Title: At5g18550 Zinc finger CCCH domain-containing protein 58, Arabidopsis thaliana [Q6NPN3]

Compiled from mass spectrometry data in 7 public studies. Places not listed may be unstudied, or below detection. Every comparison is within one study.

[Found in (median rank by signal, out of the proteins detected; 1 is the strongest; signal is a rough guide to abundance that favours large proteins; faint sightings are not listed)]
cell suspension culture [no. 2800 of 4800 (1 study)]
seedling [no. 3200 of 5800 (1 study)]
whole plant [no. 4100 of 8400 (2 studies, 3800 to 4500)]
seed [no. 4700 of 7800 (1 study)]

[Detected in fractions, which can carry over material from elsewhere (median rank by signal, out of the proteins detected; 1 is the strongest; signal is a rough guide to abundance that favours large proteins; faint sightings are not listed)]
cell suspension culture, soluble fraction [no. 1600 of 6000 (1 study)]

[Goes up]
nitrogen starvation vs control with nitrogen, in atg5 knockout — Arabidopsis thaliana plants — 1.6-fold (n=4)

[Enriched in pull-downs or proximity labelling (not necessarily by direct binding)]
UV crosslinked vs non-crosslinked oligo(dT) capture — oligo(dT) RNA interactome capture pull-downs from leaves of mature Arabidopsis thaliana Col-0 plants — 15-fold (n=4)